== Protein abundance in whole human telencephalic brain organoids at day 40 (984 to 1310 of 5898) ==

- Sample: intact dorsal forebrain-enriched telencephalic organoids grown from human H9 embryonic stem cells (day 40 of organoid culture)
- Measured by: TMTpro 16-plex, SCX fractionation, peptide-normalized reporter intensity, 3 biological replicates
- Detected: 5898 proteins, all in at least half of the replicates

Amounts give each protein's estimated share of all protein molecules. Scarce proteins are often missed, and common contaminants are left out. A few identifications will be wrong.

D-dopachrome decarboxylase (DDT) [P30046]: 0.026%; E3 ubiquitin-protein ligase Midline-1 (MID1) [O15344]: 0.026%; Polypyrimidine tract-binding protein 2 (PTBP2) [Q9UKA9]: 0.026%; Importin-7 (IPO7) [O95373]: 0.026%; Cyclin-dependent kinase 1 (CDK1) [P06493]: 0.026%; Probable bifunctional dTTP/UTP pyrophosphatase/methyltransferase protein (ASMTL) [O95671]: 0.026%; Protein disulfide-isomerase (P4HB) [P07237]: 0.026%; Regulator of chromosome condensation (RCC1) [P18754]: 0.026%; Cytotoxic granule associated RNA binding protein TIA1 (TIA1) [P31483]: 0.026%; SNW domain-containing protein 1 (SNW1) [Q13573]: 0.026%; U6 snRNA-associated Sm-like protein LSm8 (LSM8) [O95777]: 0.026%; Serine/threonine-protein phosphatase 2A 56 kDa regulatory subunit epsilon isoform (PPP2R5E) [Q16537]: 0.026%; Protein cholesin (CHLSN) [Q9BRJ6]: 0.026%; Spermine synthase (SMS) [P52788]: 0.026%; Alpha-crystallin A chain (CRYAA) [P02489]: 0.026%; DNA repair protein XRCC1 (XRCC1) [P18887]: 0.026%; Hepatoma-derived growth factor-related protein 2 (HDGFL2) [Q7Z4V5]: 0.026%; Glyoxalase domain-containing protein 4 (GLOD4) [Q9HC38]: 0.026%; Coronin-1B (CORO1B) [Q9BR76]: 0.026%; Grancalcin (GCA) [P28676]: 0.026%; GTP-binding protein 1 (GTPBP1) [O00178]: 0.026%; Cytochrome c oxidase assembly factor 3 homolog, mitochondrial (COA3) [Q9Y2R0]: 0.026%; RNA-binding protein Musashi homolog 1 (MSI1) [O43347]: 0.026%; Vacuolar protein sorting-associated protein 29 (VPS29) [Q9UBQ0]: 0.026%; DNA mismatch repair protein Msh6 (MSH6) [P52701]: 0.026%; Pre-mRNA-processing factor 40 homolog A (PRPF40A) [O75400]: 0.026%.
Peptidyl-prolyl cis-trans isomerase D (PPID) [Q08752]: 0.026%; Huntingtin-interacting protein K (HYPK) [Q9NX55]: 0.026%; Secretory carrier-associated membrane protein 3 (SCAMP3) [O14828]: 0.026%; Dynamin-1-like protein (DNM1L) [O00429]: 0.026%; Negative elongation factor E (NELFE) [P18615]: 0.026%; Medium-chain specific acyl-CoA dehydrogenase, mitochondrial (ACADM) [P11310]: 0.026%; ATP synthase F(0) complex subunit j, mitochondrial (ATP5MJ) [P56378]: 0.026%; Nuclear receptor coactivator 5 (NCOA5) [Q9HCD5]: 0.026%; SR-related and CTD-associated factor 4 (SCAF4) [O95104]: 0.026%; Tumor protein p53-inducible protein 11 (TP53I11) [O14683]: 0.026%; Leucine--tRNA ligase, cytoplasmic (LARS1) [Q9P2J5]: 0.025%; cAMP-dependent protein kinase type I-alpha regulatory subunit (PRKAR1A) [P10644]: 0.025%; Glycogen synthase kinase-3 beta (GSK3B) [P49841]: 0.025%; Aminoacyl tRNA synthase complex-interacting multifunctional protein 1 (AIMP1) [Q12904]: 0.025%; Protein XRP2 (RP2) [O75695]: 0.025%; Sorbitol dehydrogenase (SORD) [Q00796]: 0.025%; Ribonuclease inhibitor (RNH1) [P13489]: 0.025%; Protein NDRG3 (NDRG3) [Q9UGV2]: 0.025%; Glutamine--tRNA ligase (QARS1) [P47897]: 0.025%; Protein Hikeshi (HIKESHI) [Q53FT3]: 0.025%; Proteasome activator complex subunit 2 (PSME2) [Q9UL46]: 0.025%; Dynactin subunit 5 (DCTN5) [Q9BTE1]: 0.025%; DnaJ homolog subfamily C member 5 (DNAJC5) [Q9H3Z4]: 0.025%; RNA polymerase-associated protein RTF1 homolog (RTF1) [Q92541]: 0.025%; Zinc finger C2HC domain-containing protein 1A (ZC2HC1A) [Q96GY0]: 0.025%; Ubiquitin carboxyl-terminal hydrolase 7 (USP7) [Q93009]: 0.025%.
Multifunctional methyltransferase subunit TRM112-like protein (TRMT112) [Q9UI30]: 0.025%; Hexokinase-1 (HK1) [P19367]: 0.025%; Protein phosphatase 1 regulatory subunit 14B (PPP1R14B) [Q96C90]: 0.025%; Actin-like protein 6A (ACTL6A) [O96019]: 0.025%; Ubiquitin-like domain-containing CTD phosphatase 1 (UBLCP1) [Q8WVY7]: 0.025%; Cyclin-dependent kinases regulatory subunit 1 (CKS1B) [P61024]: 0.025%; Exosome complex component RRP42 (EXOSC7) [Q15024]: 0.025%; Eukaryotic translation initiation factor 5B (EIF5B) [O60841]: 0.025%; NADH dehydrogenase [ubiquinone] 1 beta subcomplex subunit 1 (NDUFB1) [O75438]: 0.025%; Probable ATP-dependent RNA helicase DDX23 (DDX23) [Q9BUQ8]: 0.025%; Uridine 5'-monophosphate synthase (UMPS) [P11172]: 0.025%; Glypican-1 (GPC1) [P35052]: 0.025%; Aminopeptidase B (RNPEP) [Q9H4A4]: 0.025%; RNA-binding protein RO60 (RO60) [P10155]: 0.025%; Structural maintenance of chromosomes protein 2 (SMC2) [O95347]: 0.025%; Phosphatidylinositol transfer protein beta isoform (PITPNB) [P48739]: 0.025%; TSC22 domain family protein 1 (TSC22D1) [Q15714]: 0.025%; Ornithine aminotransferase, mitochondrial (OAT) [P04181]: 0.025%; Receptor expression-enhancing protein 5 (REEP5) [Q00765]: 0.025%; 14 kDa phosphohistidine phosphatase (PHPT1) [Q9NRX4]: 0.025%; Annexin A2 (ANXA2) [P07355]: 0.025%; Cytoplasmic aconitate hydratase (ACO1) [P21399]: 0.025%; 26S proteasome non-ATPase regulatory subunit 13 (PSMD13) [Q9UNM6]: 0.025%; Dihydropyrimidinase-related protein 4 (DPYSL4) [O14531]: 0.025%; V-type proton ATPase subunit B, brain isoform (ATP6V1B2) [P21281]: 0.025%; NADPH--cytochrome P450 reductase (POR) [P16435]: 0.025%.
Ubiquitin carboxyl-terminal hydrolase 10 (USP10) [Q14694]: 0.025%; Hypoxanthine-guanine phosphoribosyltransferase (HPRT1) [P00492]: 0.025%; ATPase GET3 (GET3) [O43681]: 0.025%; Ribosome maturation protein SBDS (SBDS) [Q9Y3A5]: 0.025%; Peptidyl-prolyl cis-trans isomerase G (PPIG) [Q13427]: 0.025%; Sodium/potassium-transporting ATPase subunit beta-1 (ATP1B1) [P05026]: 0.025%; Heterogeneous nuclear ribonucleoprotein L-like (HNRNPLL) [Q8WVV9]: 0.025%; Exosome complex component RRP41 (EXOSC4) [Q9NPD3]: 0.025%; Caprin-1 (CAPRIN1) [Q14444]: 0.025%; Serine/threonine-protein phosphatase 2A activator (PTPA) [Q15257]: 0.025%; AP-1 complex subunit gamma-1 (AP1G1) [O43747]: 0.025%; MICOS complex subunit MIC19 (CHCHD3) [Q9NX63]: 0.025%; CUGBP Elav-like family member 2 (CELF2) [O95319]: 0.025%; Guanine nucleotide-binding protein G(s) subunit alpha isoforms XLas (GNAS) [Q5JWF2]: 0.025%; Adenylosuccinate synthetase isozyme 2 (ADSS2) [P30520]: 0.025%; Armadillo repeat-containing protein 1 (ARMC1) [Q9NVT9]: 0.025%; Matrix-remodeling-associated protein 7 (MXRA7) [P84157]: 0.025%; Adenine phosphoribosyltransferase (APRT) [P07741]: 0.025%; Phosphoacetylglucosamine mutase (PGM3) [O95394]: 0.025%; Secreted frizzled-related protein 1 (SFRP1) [Q8N474]: 0.024%; Pyridoxal phosphate homeostasis protein (PLPBP) [O94903]: 0.024%; Histone chaperone ASF1A (ASF1A) [Q9Y294]: 0.024%; Electron transfer flavoprotein subunit alpha, mitochondrial (ETFA) [P13804]: 0.024%; Catenin alpha-1 (CTNNA1) [P35221]: 0.024%; Prolyl endopeptidase (PREP) [P48147]: 0.024%; Nuclear pore complex protein Nup93 (NUP93) [Q8N1F7]: 0.024%.
Importin subunit alpha-4 (KPNA3) [O00505]: 0.024%; NADH dehydrogenase [ubiquinone] iron-sulfur protein 5 (NDUFS5) [O43920]: 0.024%; Threonine--tRNA ligase 1, cytoplasmic (TARS1) [P26639]: 0.024%; PRA1 family protein 2 (PRAF2) [O60831]: 0.024%; Chromodomain-helicase-DNA-binding protein 4 (CHD4) [Q14839]: 0.024%; U6 snRNA-associated Sm-like protein LSm4 (LSM4) [Q9Y4Z0]: 0.024%; V-type proton ATPase subunit G 2 (ATP6V1G2) [O95670]: 0.024%; Protein PAXX (PAXX) [Q9BUH6]: 0.024%; Selenide, water dikinase 1 (SEPHS1) [P49903]: 0.024%; EKC/KEOPS complex subunit GON7 (GON7) [Q9BXV9]: 0.024%; Ras-related protein Rab-35 (RAB35) [Q15286]: 0.024%; Serine/threonine-protein kinase OSR1 (OXSR1) [O95747]: 0.024%; Palmitoyl-protein thioesterase 1 (PPT1) [P50897]: 0.024%; Chromosome alignment-maintaining phosphoprotein 1 (CHAMP1) [Q96JM3]: 0.024%; Guanine nucleotide-binding protein G(i) subunit alpha-2 (GNAI2) [P04899]: 0.024%; Coatomer subunit beta' (COPB2) [P35606]: 0.024%; COP9 signalosome complex subunit 2 (COPS2) [P61201]: 0.024%; Dolichyl-diphosphooligosaccharide--protein glycosyltransferase subunit STT3A (STT3A) [P46977]: 0.024%; Transcriptional activator protein Pur-alpha (PURA) [Q00577]: 0.024%; SWI/SNF-related matrix-associated actin-dependent regulator of chromatin subfamily E member 1 (SMARCE1) [Q969G3]: 0.024%; Proteasome subunit beta type-4 (PSMB4) [P28070]: 0.024%; NADH dehydrogenase [ubiquinone] 1 alpha subcomplex assembly factor 2 (NDUFAF2) [Q8N183]: 0.024%; Protein transport protein Sec31A (SEC31A) [O94979]: 0.024%; Heme-binding protein 1 (HEBP1) [Q9NRV9]: 0.024%; Prefoldin subunit 5 (PFDN5) [Q99471]: 0.024%; Sorting nexin-2 (SNX2) [O60749]: 0.024%.
Ubiquitin-conjugating enzyme E2 R1 (CDC34) [P49427]: 0.024%; Basigin (BSG) [P35613]: 0.024%; Calcium-regulated heat-stable protein 1 (CARHSP1) [Q9Y2V2]: 0.024%; Erlin-2 (ERLIN2) [O94905]: 0.024%; MYG1 exonuclease (MYG1) [Q9HB07]: 0.024%; Cytochrome b-c1 complex subunit 1, mitochondrial (UQCRC1) [P31930]: 0.024%; Cell cycle exit and neuronal differentiation protein 1 (CEND1) [Q8N111]: 0.024%; Maturin (MTURN) [Q8N3F0]: 0.024%; Signal recognition particle subunit SRP68 (SRP68) [Q9UHB9]: 0.024%; Craniofacial development protein 1 (CFDP1) [Q9UEE9]: 0.024%; Pseudouridine-5'-phosphatase (PUDP) [Q08623]: 0.024%; U4/U6.U5 tri-snRNP-associated protein 1 (SART1) [O43290]: 0.024%; Phosphoribosyl pyrophosphate synthase-associated protein 2 (PRPSAP2) [O60256]: 0.024%; GTP-binding protein Rheb (RHEB) [Q15382]: 0.024%; WW domain-binding protein 11 (WBP11) [Q9Y2W2]: 0.024%; Acid ceramidase (ASAH1) [Q13510]: 0.024%; Leucine-rich PPR motif-containing protein, mitochondrial (LRPPRC) [P42704]: 0.024%; Nuclear pore glycoprotein p62 (NUP62) [P37198]: 0.024%; General vesicular transport factor p115 (USO1) [O60763]: 0.024%; Regulator of nonsense transcripts 1 (UPF1) [Q92900]: 0.024%; Proteasome assembly chaperone 1 (PSMG1) [O95456]: 0.024%; Host cell factor 1 (HCFC1) [P51610]: 0.024%; Galectin-1 (LGALS1) [P09382]: 0.024%; Porphobilinogen deaminase (HMBS) [P08397]: 0.024%; Apoptotic chromatin condensation inducer in the nucleus (ACIN1) [Q9UKV3]: 0.024%; Vesicular integral-membrane protein VIP36 (LMAN2) [Q12907]: 0.024%.
NADH-ubiquinone oxidoreductase 75 kDa subunit, mitochondrial (NDUFS1) [P28331]: 0.024%; Oxidized purine nucleoside triphosphate hydrolase (NUDT1) [P36639]: 0.024%; Far upstream element-binding protein 3 (FUBP3) [Q96I24]: 0.023%; ATP-binding cassette sub-family F member 1 (ABCF1) [Q8NE71]: 0.023%; Ubiquitin carboxyl-terminal hydrolase isozyme L5 (UCHL5) [Q9Y5K5]: 0.023%; 17S U2 SnRNP complex component HTATSF1 (HTATSF1) [O43719]: 0.023%; Retinol dehydrogenase 11 (RDH11) [Q8TC12]: 0.023%; RNA guanine-N7 methyltransferase activating subunit (RAMAC) [Q9BTL3]: 0.023%; Golgi apparatus protein 1 (GLG1) [Q92896]: 0.023%; Glutathione S-transferase A4 (GSTA4) [O15217]: 0.023%; Bromodomain-containing protein 3 (BRD3) [Q15059]: 0.023%; Ergosterol biosynthetic protein 28 homolog (ERG28) [Q9UKR5]: 0.023%; Sorting nexin-12 (SNX12) [Q9UMY4]: 0.023%; Ubiquitin carboxyl-terminal hydrolase 39 (USP39) [Q53GS9]: 0.023%; Mitochondrial import inner membrane translocase subunit TIM14 (DNAJC19) [Q96DA6]: 0.023%; Heat shock protein 75 kDa, mitochondrial (TRAP1) [Q12931]: 0.023%; Cullin-3 (CUL3) [Q13618]: 0.023%; Splicing regulatory glutamine/lysine-rich protein 1 (SREK1) [Q8WXA9]: 0.023%; Dehydrogenase/reductase SDR family member 7 (DHRS7) [Q9Y394]: 0.023%; Splicing factor 1 (SF1) [Q15637]: 0.023%; Inactive hydroxysteroid dehydrogenase-like protein 1 (HSDL1) [Q3SXM5]: 0.023%; Interferon-induced, double-stranded RNA-activated protein kinase (EIF2AK2) [P19525]: 0.023%; Tryptophan--tRNA ligase, cytoplasmic (WARS1) [P23381]: 0.023%; Beta-adducin (ADD2) [P35612]: 0.023%; Ras-related protein Rab-5C (RAB5C) [P51148]: 0.023%; CTD small phosphatase-like protein 2 (CTDSPL2) [Q05D32]: 0.023%.
Deoxycytidine kinase (DCK) [P27707]: 0.023%; Lanosterol synthase (LSS) [P48449]: 0.023%; A-kinase anchor protein 8-like (AKAP8L) [Q9ULX6]: 0.023%; Dihydrofolate reductase (DHFR) [P00374]: 0.023%; V-type proton ATPase subunit C 1 (ATP6V1C1) [P21283]: 0.023%; DNA-directed RNA polymerase II subunit RPB2 (POLR2B) [P30876]: 0.023%; Mitochondrial import receptor subunit TOM40 homolog (TOMM40) [O96008]: 0.023%; Integrin beta-1 (ITGB1) [P05556]: 0.023%; Histone H2AX (H2AX) [P16104]: 0.023%; Succinate dehydrogenase [ubiquinone] iron-sulfur subunit, mitochondrial (SDHB) [P21912]: 0.023%; ERO1-like protein alpha (ERO1A) [Q96HE7]: 0.023%; Coxsackievirus and adenovirus receptor (CXADR) [P78310]: 0.023%; Cytokine-like nuclear factor N-PAC (GLYR1) [Q49A26]: 0.023%; Signal peptidase complex catalytic subunit SEC11A (SEC11A) [P67812]: 0.023%; Actin-related protein 2/3 complex subunit 3 (ARPC3) [O15145]: 0.023%; Isoaspartyl peptidase/L-asparaginase (ASRGL1) [Q7L266]: 0.023%; CaM kinase-like vesicle-associated protein (CAMKV) [Q8NCB2]: 0.023%; Methylosome protein WDR77 (WDR77) [Q9BQA1]: 0.023%; Histone PARylation factor 1 (HPF1) [Q9NWY4]: 0.023%; Signal recognition particle receptor subunit beta (SRPRB) [Q9Y5M8]: 0.023%; Partner of Y14 and mago (PYM1) [Q9BRP8]: 0.023%; Glutamine--fructose-6-phosphate aminotransferase [isomerizing] 1 (GFPT1) [Q06210]: 0.023%; UBX domain-containing protein 7 (UBXN7) [O94888]: 0.023%; ATP-dependent RNA helicase A (DHX9) [Q08211]: 0.023%; General transcription factor IIF subunit 2 (GTF2F2) [P13984]: 0.023%; Protein wntless homolog (WLS) [Q5T9L3]: 0.023%.
Kinesin light chain 2 (KLC2) [Q9H0B6]: 0.023%; Ras-related protein R-Ras2 (RRAS2) [P62070]: 0.023%; Polyglutamine-binding protein 1 (PQBP1) [O60828]: 0.023%; Charged multivesicular body protein 4a (CHMP4A) [Q9BY43]: 0.023%; Golgi reassembly-stacking protein 2 (GORASP2) [Q9H8Y8]: 0.023%; Bifunctional 3'-phosphoadenosine 5'-phosphosulfate synthase 1 (PAPSS1) [O43252]: 0.023%; Pre-mRNA-splicing factor 38A (PRPF38A) [Q8NAV1]: 0.023%; Diphosphomevalonate decarboxylase (MVD) [P53602]: 0.023%; Mitochondrial fission 1 protein (FIS1) [Q9Y3D6]: 0.023%; Acetyl-CoA acetyltransferase, mitochondrial (ACAT1) [P24752]: 0.023%; Endoplasmic reticulum junction formation protein lunapark (LNPK) [Q9C0E8]: 0.023%; Transmembrane protein 33 (TMEM33) [P57088]: 0.022%; Histidine--tRNA ligase, cytoplasmic (HARS1) [P12081]: 0.022%; Histone acetyltransferase type B catalytic subunit (HAT1) [O14929]: 0.022%; Sterol carrier protein 2 (SCP2) [P22307]: 0.022%; Omega-amidase NIT2 (NIT2) [Q9NQR4]: 0.022%; Amidophosphoribosyltransferase (PPAT) [Q06203]: 0.022%; Chromatin target of PRMT1 protein (CHTOP) [Q9Y3Y2]: 0.022%; Cyclin-dependent kinase 5 (CDK5) [Q00535]: 0.022%; Glutathione synthetase (GSS) [P48637]: 0.022%; Cold shock domain-containing protein E1 (CSDE1) [O75534]: 0.022%; Coiled-coil domain-containing protein 6 (CCDC6) [Q16204]: 0.022%; Synaptojanin-2-binding protein (SYNJ2BP) [P57105]: 0.022%; BPTF-associated chromatin complex component 1 (BACC1) [Q8IXM2]: 0.022%; Charged multivesicular body protein 6 (CHMP6) [Q96FZ7]: 0.022%; Inosine triphosphate pyrophosphatase (ITPA) [Q9BY32]: 0.022%.
Lethal(2) giant larvae protein homolog 1 (LLGL1) [Q15334]: 0.022%; Vacuolar protein sorting-associated protein 26B (VPS26B) [Q4G0F5]: 0.022%; Superoxide dismutase [Mn], mitochondrial (SOD2) [P04179]: 0.022%; Acyl-CoA 6-desaturase (FADS2) [O95864]: 0.022%; Arginine/serine-rich coiled-coil protein 2 (RSRC2) [Q7L4I2]: 0.022%; Transcription and mRNA export factor ENY2 (ENY2) [Q9NPA8]: 0.022%; Peptidyl-prolyl cis-trans isomerase-like 3 (PPIL3) [Q9H2H8]: 0.022%; EKC/KEOPS complex subunit TP53RK (TP53RK) [Q96S44]: 0.022%; Sigma intracellular receptor 2 (TMEM97) [Q5BJF2]: 0.022%; Tumor susceptibility gene 101 protein (TSG101) [Q99816]: 0.022%; Gamma-aminobutyric acid receptor-associated protein-like 2 (GABARAPL2) [P60520]: 0.022%; Cytoskeleton-associated protein 5 (CKAP5) [Q14008]: 0.022%; Selenoprotein H (SELENOH) [Q8IZQ5]: 0.022%; Neuronal membrane glycoprotein M6-a (GPM6A) [P51674]: 0.022%; Protein CutA (CUTA) [O60888]: 0.022%; Ethanolamine-phosphate cytidylyltransferase (PCYT2) [Q99447]: 0.022%; Aspartyl/asparaginyl beta-hydroxylase (ASPH) [Q12797]: 0.022%; Drebrin (DBN1) [Q16643]: 0.022%; Mevalonate kinase (MVK) [Q03426]: 0.022%; Leucine-rich repeat-containing protein 40 (LRRC40) [Q9H9A6]: 0.022%; Treacle protein (TCOF1) [Q13428]: 0.022%; U6 snRNA-associated Sm-like protein LSm6 (LSM6) [P62312]: 0.022%; Polyadenylate-binding protein-interacting protein 1 (PAIP1) [Q9H074]: 0.022%; Sister chromatid cohesion protein PDS5 homolog B (PDS5B) [Q9NTI5]: 0.022%; Endoplasmic reticulum-Golgi intermediate compartment protein 1 (ERGIC1) [Q969X5]: 0.022%; Synaptobrevin homolog YKT6 (YKT6) [O15498]: 0.022%.
Actin-related protein 2/3 complex subunit 5-like protein (ARPC5L) [Q9BPX5]: 0.022%; Gamma-soluble NSF attachment protein (NAPG) [Q99747]: 0.022%; CCR4-NOT transcription complex subunit 3 (CNOT3) [O75175]: 0.022%; U2 snRNP-associated SURP motif-containing protein (U2SURP) [O15042]: 0.022%; Annexin A5 (ANXA5) [P08758]: 0.022%; COP9 signalosome complex subunit 6 (COPS6) [Q7L5N1]: 0.022%; Lysophosphatidylcholine acyltransferase 1 (LPCAT1) [Q8NF37]: 0.022%; Transmembrane 9 superfamily member 3 (TM9SF3) [Q9HD45]: 0.022%; Spermidine synthase (SRM) [P19623]: 0.022%; Dynein light chain Tctex-type 1 (DYNLT1) [P63172]: 0.022%; R-spondin-3 (RSPO3) [Q9BXY4]: 0.022%; Flavin reductase (NADPH) (BLVRB) [P30043]: 0.021%; Protein LSM14 homolog B (LSM14B) [Q9BX40]: 0.021%; Small ribosomal subunit protein mS34 (MRPS34) [P82930]: 0.021%; Pleiotrophin (PTN) [P21246]: 0.021%; Pre-mRNA-splicing factor 38B (PRPF38B) [Q5VTL8]: 0.021%; Serine/threonine-protein kinase DCLK1 (DCLK1) [O15075]: 0.021%; 3-hydroxyisobutyryl-CoA hydrolase, mitochondrial (HIBCH) [Q6NVY1]: 0.021%; Translocon-associated protein subunit gamma (SSR3) [Q9UNL2]: 0.021%; Ras-related protein Rab-13 (RAB13) [P51153]: 0.021%; Serine/threonine-protein kinase VRK1 (VRK1) [Q99986]: 0.021%; Cytochrome c oxidase subunit 5A, mitochondrial (COX5A) [P20674]: 0.021%; Cytochrome c oxidase subunit 2 (MT-CO2) [P00403]: 0.021%; Serine hydrolase BPHL (BPHL) [Q86WA6]: 0.021%; Large ribosomal subunit protein mL41 (MRPL41) [Q8IXM3]: 0.021%; Methionine adenosyltransferase 2 subunit beta (MAT2B) [Q9NZL9]: 0.021%.
Nucleobindin-1 (NUCB1) [Q02818]: 0.021%; SUZ RNA-binding domain-containing (SZRD1) [Q7Z422]: 0.021%; Glutaredoxin-3 (GLRX3) [O76003]: 0.021%; Inorganic pyrophosphatase 2, mitochondrial (PPA2) [Q9H2U2]: 0.021%; Aspartate--tRNA ligase, cytoplasmic (DARS1) [P14868]: 0.021%; V-type proton ATPase subunit D (ATP6V1D) [Q9Y5K8]: 0.021%; BolA-like protein 2 (BOLA2) [Q9H3K6]: 0.021%; Isoleucine--tRNA ligase, cytoplasmic (IARS1) [P41252]: 0.021%; Double-stranded RNA-specific adenosine deaminase (ADAR) [P55265]: 0.021%; Cell adhesion molecule 4 (CADM4) [Q8NFZ8]: 0.021%; CDGSH iron-sulfur domain-containing protein 2 (CISD2) [Q8N5K1]: 0.021%; CTP synthase 1 (CTPS1) [P17812]: 0.021%; ATP-dependent DNA helicase Q1 (RECQL) [P46063]: 0.021%; Cytochrome c oxidase assembly factor 7 (COA7) [Q96BR5]: 0.021%; Translocation protein SEC62 (SEC62) [Q99442]: 0.021%; Methyl-CpG-binding domain protein 3 (MBD3) [O95983]: 0.021%; Serpin H1 (SERPINH1) [P50454]: 0.021%; NADH dehydrogenase [ubiquinone] iron-sulfur protein 6, mitochondrial (NDUFS6) [O75380]: 0.021%; Very-long-chain enoyl-CoA reductase (TECR) [Q9NZ01]: 0.021%; Unconventional myosin-VI (MYO6) [Q9UM54]: 0.021%; Endophilin-A2 (SH3GL1) [Q99961]: 0.021%; Ankyrin repeat and MYND domain-containing protein 2 (ANKMY2) [Q8IV38]: 0.021%; Cytochrome c oxidase subunit 7A2-like, mitochondrial (COX7A2L) [O14548]: 0.021%; COP9 signalosome complex subunit 8 (COPS8) [Q99627]: 0.021%; Ciliary neurotrophic factor receptor subunit alpha (CNTFR) [P26992]: 0.021%; COMM domain-containing protein 10 (COMMD10) [Q9Y6G5]: 0.021%.
Exosome complex component RRP46 (EXOSC5) [Q9NQT4]: 0.021%; Agrin (AGRN) [O00468]: 0.021%; Paralemmin-1 (PALM) [O75781]: 0.021%; Dihydrolipoyllysine-residue succinyltransferase component of 2-oxoglutarate dehydrogenase complex, mitochondrial (DLST) [P36957]: 0.021%; Calcineurin B homologous protein 1 (CHP1) [Q99653]: 0.021%; Serine/threonine-protein phosphatase 4 regulatory subunit 2 (PPP4R2) [Q9NY27]: 0.021%; DNA polymerase beta (POLB) [P06746]: 0.021%; COP9 signalosome complex subunit 5 (COPS5) [Q92905]: 0.021%; Small integral membrane protein 20 (SMIM20) [Q8N5G0]: 0.021%; mRNA turnover protein 4 homolog (MRTO4) [Q9UKD2]: 0.021%; Telomeric repeat-binding factor 2 (TERF2) [Q15554]: 0.021%; Serine/threonine-protein phosphatase 6 catalytic subunit (PPP6C) [O00743]: 0.021%; Xaa-Pro dipeptidase (PEPD) [P12955]: 0.021%; Ras-related protein Rab-21 (RAB21) [Q9UL25]: 0.021%; mRNA export factor RAE1 (RAE1) [P78406]: 0.021%.